Title: Pyroglutamyl-Met

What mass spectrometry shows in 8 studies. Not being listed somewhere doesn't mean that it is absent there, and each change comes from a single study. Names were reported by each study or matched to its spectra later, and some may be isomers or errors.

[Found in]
* jejunum lumen (Homo sapiens)	1 study
* small intestinal content (Mus musculus)	1 study
* intestinal contents (Mus musculus)	1 study
* cecal contents (Mus musculus)	1 study
* cecal contents (Mus musculus with Eggerthella lenta)	1 study
* large intestine contents (Mus musculus)	1 study
* large intestine contents (Mus musculus with Eggerthella lenta)	1 study
* small intestine contents (Mus musculus)	1 study
* small intestine contents (Mus musculus with Eggerthella lenta)	1 study
* feces (microbial community with Mus musculus)	1 study
* small intestine lumen (microbial community with Homo sapiens)	1 study
* stool (microbial community with Homo sapiens)	1 study

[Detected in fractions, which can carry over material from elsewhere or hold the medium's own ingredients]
* cultured cells, culture medium (Staphylococcus aureus)	2 studies